**Homo sapiens HIPK1 (Homeodomain-interacting protein kinase 1)**

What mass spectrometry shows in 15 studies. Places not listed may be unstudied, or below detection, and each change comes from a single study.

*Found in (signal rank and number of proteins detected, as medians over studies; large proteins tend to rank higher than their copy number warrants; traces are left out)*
NT2-D1 cells  no. 1300 of 4800 (1 study)
D283 Med cells  no. 5200 of 9600 (1 study)

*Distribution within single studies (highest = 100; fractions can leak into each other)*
MCF7 cells 100, LCC2 cells 99, HCC1937 cells 61, HCC1954 cells 61, down to HCC1569 cells 37
MCF7 cells 100, BT-20 cells 69, HCC1419 cells 59, SUM149PT cells 55, down to T47D cells 42

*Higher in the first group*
MG132 vs DMSO in cysteine-free medium, in human HEK293T cells: 3.8× (n=4)
elesclomol with CuCl2 vs vehicle (DMSO), in human HT-1080 fibrosarcoma cells: 1.4× (n=3)
8 uM Bortezomib (4 h) vs untreated, proliferative cells, in human IMR90 lung fibroblasts: 1.8× (n=4)
8 uM Bortezomib (4 h) vs untreated, senescent cells, in human IMR90 lung fibroblasts: 2.2× (n=4)
long-term estrogen-deprived (LTED) cells in their own estrogen-free medium vs parental cells in normal medium, in human MCF7 breast cancer cells: 1.6× (n=3)
long-term estrogen deprivation vs parental regular medium, in human MCF7 breast cancer cells: 4.3× (n=3)

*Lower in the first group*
doxycycline-induced SPG7 E409Q vs uninduced (DMSO), in human HEK cells with inducible His-tagged SPG7: 2.2× (n=5)
serum starvation (0.01% FBS, 1 day) vs complete medium, in proliferative early-passage human IMR90 lung fibroblasts: 6.7× (n=3)

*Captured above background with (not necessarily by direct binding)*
1 µM XO44 probe vs no probe (DMSO only), in XO44 probe pull-downs from human MV4-11 cells: quantified only in Probe only (n=2)
Ac4GalNAz-labelled pull-down vs vehicle (DMSO) pull-down, in streptavidin pull-downs of newly synthesized extracellular matrix proteins from human NCI-H358 lung carcinoma cell tumoroids: quantified only in tumoroid Ac4GalNAz (n=4)
YFP-PML pull-down vs wild-type control pull-down, both treated with 1 uM arsenic for 2 h, in anti-GFP nanobody pull-downs from nuclear extracts of human U2OS cells: quantified only in YFP-PML arsenic (n=4)

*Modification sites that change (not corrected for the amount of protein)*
S1062 phosphorylation (Q86Z02): Prostetin (250 nM, 1 h) vs DMSO, both stimulated with bFGF, in human D425 medulloblastoma cells: 1.3× lower (n=3)
S1200 phosphorylation (Q86Z02): MRTX1257 (72 h) vs DMSO, in human NCI-H358 lung cancer cells: 1.4× higher (n=4)
S1200 phosphorylation (Q86Z02): 10% serum (10 min) vs untreated, in human ML-1 cells: 17× lower (n=4)
S872 phosphorylation (Q86Z02): 10% serum (10 min) vs untreated, in human BT-474 cells: 2× lower (n=4)
S872 phosphorylation (Q86Z02): 10% serum (10 min) vs untreated, in human cardiac myocytes (HCM) in culture: 29× lower (n=4)
S872 phosphorylation (Q86Z02): 10% serum (10 min) vs untreated, in human DLD-1 cells: 2.1× lower (n=4)
S872 phosphorylation (Q86Z02): 10% serum (10 min) vs untreated, in human HaCaT cells: 2.2× lower (n=4)
S872 phosphorylation (Q86Z02): 10% serum (10 min) vs untreated, in human ML-1 cells: 3.4× lower (n=4)
S967 phosphorylation (Q86Z02): 10% serum (10 min) vs untreated, in human cardiac myocytes (HCM) in culture: 42× lower (n=4)
T1027 phosphorylation (Q86Z02): 10% serum (10 min) vs untreated, in human DLD-1 cells: 9.1× lower (n=4)